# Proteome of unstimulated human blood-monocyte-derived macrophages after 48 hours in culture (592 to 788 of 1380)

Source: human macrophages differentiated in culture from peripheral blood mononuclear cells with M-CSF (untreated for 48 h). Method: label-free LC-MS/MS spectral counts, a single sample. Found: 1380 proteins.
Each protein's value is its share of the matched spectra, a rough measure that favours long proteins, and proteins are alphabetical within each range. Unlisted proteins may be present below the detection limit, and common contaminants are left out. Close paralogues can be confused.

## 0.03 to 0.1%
Gene,Description
ACOT9,"Acyl-coenzyme A thioesterase 9, mitochondrial"
ACP2,Lysosomal acid phosphatase
ACP5,Tartrate-resistant acid phosphatase type 5
ACSL4,Long-chain-fatty-acid--CoA ligase 4
ACY1,Aminoacylase-1
ADA2,Adenosine deaminase 2
ADH5,Alcohol dehydrogenase class-3
ADPGK,ADP-dependent glucokinase
AKR1B1,Aldo-keto reductase family 1 member B1
ALDH4A1,"Delta-1-pyrroline-5-carboxylate dehydrogenase, mitochondrial"
ANXA7,Annexin A7
AP1M1,AP-1 complex subunit mu-1
AP2A1,AP-2 complex subunit alpha-1
AP3B1,AP-3 complex subunit beta-1
AP3D1,AP-3 complex subunit delta-1
APEX1,DNA repair nuclease/redox regulator APEX1
APMAP,Adipocyte plasma membrane-associated protein
ARF1,ADP-ribosylation factor 1
ARHGAP18,Rho GTPase-activating protein 18
ARHGEF1,Rho guanine nucleotide exchange factor 1
ARHGEF2,Rho guanine nucleotide exchange factor 2
ARPC4,Actin-related protein 2/3 complex subunit 4
ARPC5,Actin-related protein 2/3 complex subunit 5
ATP5PB,"ATP synthase peripheral stalk subunit b, mitochondrial"
ATP5PD,"ATP synthase peripheral stalk subunit d, mitochondrial"
ATP6V0A1,V-type proton ATPase 116 kDa subunit a 1
ATP6V0D1,V-type proton ATPase subunit d 1
ATP6V1D,V-type proton ATPase subunit D
ATP6V1F,V-type proton ATPase subunit F
BCAT1,"Branched-chain-amino-acid aminotransferase, cytosolic"
BLVRA,Biliverdin reductase A
CAPRIN1,Caprin-1
CASP1,Caspase-1
CCT7,T-complex protein 1 subunit eta
CDC42,Cell division control protein 42 homolog
CLIC1,Chloride intracellular channel protein 1
CLINT1,Clathrin interactor 1
CLTB,Clathrin light chain B
CPM,Carboxypeptidase M
CPNE1,Copine-1
CPPED1,Serine/threonine-protein phosphatase CPPED1
CSDE1,Cold shock domain-containing protein E1
CSK,Tyrosine-protein kinase CSK
CTSA,Lysosomal protective protein
CUL2,Cullin-2
DDB1,DNA damage-binding protein 1
DHCR24,Delta(24)-sterol reductase
DHRS7,Dehydrogenase/reductase SDR family member 7
DIAPH1,Protein diaphanous homolog 1
DNM1L,Dynamin-1-like protein
DPP7,Dipeptidyl peptidase 2
DYNC1I2,Cytoplasmic dynein 1 intermediate chain 2
ECH1,"Delta(3,5)-Delta(2,4)-dienoyl-CoA isomerase, mitochondrial"
ECHDC1,Ethylmalonyl-CoA decarboxylase
EFTUD2,116 kDa U5 small nuclear ribonucleoprotein component
EIF4G2,Eukaryotic translation initiation factor 4 gamma 2
EIF5,Eukaryotic translation initiation factor 5
ELAVL1,ELAV-like protein 1
EPB41L1,Band 4.1-like protein 1
ERP29,Endoplasmic reticulum resident protein 29
ESD,S-formylglutathione hydrolase
ETFA,"Electron transfer flavoprotein subunit alpha, mitochondrial"
FCGRT,IgG receptor FcRn large subunit p51
FCHO2,F-BAR domain only protein 2
FKBP15,FK506-binding protein 15
FKBP1A,Peptidyl-prolyl cis-trans isomerase FKBP1A
FTL,Ferritin light chain
FUCA1,Tissue alpha-L-fucosidase
G3BP1,Ras GTPase-activating protein-binding protein 1
GBA1,Lysosomal acid glucosylceramidase
GBP1,Guanylate-binding protein 1
GFPT1,Glutamine--fructose-6-phosphate aminotransferase [isomerizing] 1
GGCT,Gamma-glutamylcyclotransferase
GLA,Alpha-galactosidase A
GLB1,Beta-galactosidase
GLOD4,Glyoxalase domain-containing protein 4
GLS,"Glutaminase kidney isoform, mitochondrial"
GNB2,Guanine nucleotide-binding protein G(I)/G(S)/G(T) subunit beta-2
GOT2,"Aspartate aminotransferase, mitochondrial"
GPC4,Glypican-4
GSDME,Gasdermin-E
H2AZ1,Histone H2A.Z
H2BC5,Histone H2B type 1-D
HDGF,Hepatoma-derived growth factor
HEBP1,Heme-binding protein 1
HM13,Signal peptide peptidase
HMGCL,"Hydroxymethylglutaryl-CoA lyase, mitochondrial"
HMOX2,Heme oxygenase 2
HNRNPUL2,Heterogeneous nuclear ribonucleoprotein U-like protein 2
HP1BP3,Heterochromatin protein 1-binding protein 3
HVCN1,Voltage-gated hydrogen channel 1
IDH3B,"Isocitrate dehydrogenase [NAD] subunit beta, mitochondrial"
IPO7,Importin-7
ITPA,Inosine triphosphate pyrophosphatase
KCTD12,BTB/POZ domain-containing protein KCTD12
LAMP1,Lysosome-associated membrane glycoprotein 1
LILRB4,Leukocyte immunoglobulin-like receptor subfamily B member 4
LIPA,Lysosomal acid lipase/cholesteryl ester hydrolase
LMNB2,Lamin-B2
LRRC59,Leucine-rich repeat-containing protein 59
LYN,Tyrosine-protein kinase Lyn
LYPLA2,Acyl-protein thioesterase 2
MAPRE1,Microtubule-associated protein RP/EB family member 1
MARCKS,Myristoylated alanine-rich C-kinase substrate
MAT2A,S-adenosylmethionine synthase isoform type-2
MESD,LRP chaperone MESD
NAP1L1,Nucleosome assembly protein 1-like 1
NCSTN,Nicastrin
NIBAN1,Protein Niban 1
NIPSNAP2,Protein NipSnap homolog 2
NMI,N-myc-interactor
NMT1,Glycylpeptide N-tetradecanoyltransferase 1
NUDC,Nuclear migration protein nudC
OLA1,Obg-like ATPase 1
OSBPL8,Oxysterol-binding protein-related protein 8
OXSR1,Serine/threonine-protein kinase OSR1
P0DOX5,Immunoglobulin gamma-1 heavy chain
PARVG,Gamma-parvin
PBDC1,Protein PBDC1
PCYT1A,Choline-phosphate cytidylyltransferase A
PDHB,"Pyruvate dehydrogenase E1 component subunit beta, mitochondrial"
PFKP,"ATP-dependent 6-phosphofructokinase, platelet type"
PGLS,6-phosphogluconolactonase
PLCG2,"1-phosphatidylinositol 4,5-bisphosphate phosphodiesterase gamma-2"
PLXNB2,Plexin-B2
PPCS,Phosphopantothenate--cysteine ligase
PPP1CC,Serine/threonine-protein phosphatase PP1-gamma catalytic subunit
PPP1R18,Phostensin
PRCP,Lysosomal Pro-X carboxypeptidase
PRXL2A,Peroxiredoxin-like 2A
PSMA3,Proteasome subunit alpha type-3
PSMA4,Proteasome subunit alpha type-4
PSMB1,Proteasome subunit beta type-1
PSMB4,Proteasome subunit beta type-4
PSMC3,26S proteasome regulatory subunit 6A
PSMC4,26S proteasome regulatory subunit 6B
PSMD6,26S proteasome non-ATPase regulatory subunit 6
PSMD8,26S proteasome non-ATPase regulatory subunit 8
RAB5C,Ras-related protein Rab-5C
RABGGTA,Geranylgeranyl transferase type-2 subunit alpha
RAN,GTP-binding nuclear protein Ran
RBBP4,Histone-binding protein RBBP4
RBMX,"RNA-binding motif protein, X chromosome"
RMDN3,Regulator of microtubule dynamics protein 3
RPL15,Large ribosomal subunit protein eL15
RPL17,Large ribosomal subunit protein uL22
RPL3,Large ribosomal subunit protein uL3
RPLP2,Large ribosomal subunit protein P2
RPS4X,"Small ribosomal subunit protein eS4, X isoform"
RPS7,Small ribosomal subunit protein eS7
RTN1,Reticulon-1
S100A4,Protein S100-A4
S100A6,Protein S100-A6
S100A8,Protein S100-A8
SAR1A,Small COPII coat GTPase SAR1A
SCPEP1,Retinoid-inducible serine carboxypeptidase
SDSL,Serine dehydratase-like
SERPINA1,Alpha-1-antitrypsin
SH3BGRL,Adapter SH3BGRL
SH3BGRL3,SH3 domain-binding glutamic acid-rich-like protein 3
SH3GLB1,Endophilin-B1
SLC27A1,Long-chain fatty acid transport protein 1
SNAP23,Synaptosomal-associated protein 23
SNTB1,Beta-1-syntrophin
SNX3,Sorting nexin-3
SRC,Proto-oncogene tyrosine-protein kinase Src
SRI,Sorcin
SRP68,Signal recognition particle subunit SRP68
SSB,Lupus La protein
ST13P5,Putative protein FAM10A5
STK24,Serine/threonine-protein kinase 24
STRAP,Serine-threonine kinase receptor-associated protein
STX12,Syntaxin-12
STXBP3,Syntaxin-binding protein 3
SUCLA2,"Succinate--CoA ligase [ADP-forming] subunit beta, mitochondrial"
SULT1C2,Sulfotransferase 1C2
SWAP70,Switch-associated protein 70
TAP1,Antigen peptide transporter 1
TCP1,T-complex protein 1 subunit alpha
TMED10,Transmembrane emp24 domain-containing protein 10
TMPO,"Lamina-associated polypeptide 2, isoforms beta/gamma"
TNPO1,Transportin-1
TOLLIP,Toll-interacting protein
TOM1,Target of Myb1 membrane trafficking protein
TOR1AIP1,Torsin-1A-interacting protein 1
TPMT,Thiopurine S-methyltransferase
TPP1,Tripeptidyl-peptidase 1
TPP2,Tripeptidyl-peptidase 2
TUBB2A,Tubulin beta-2A chain
TUBB6,Tubulin beta-6 chain
TXNL1,Thioredoxin-like protein 1
UBE2I,SUMO-conjugating enzyme UBC9
UCHL3,Ubiquitin carboxyl-terminal hydrolase isozyme L3
USP15,Ubiquitin carboxyl-terminal hydrolase 15
VAPA,Vesicle-associated membrane protein-associated protein A
VAV1,Proto-oncogene vav
VTI1B,Vesicle transport through interaction with t-SNAREs homolog 1B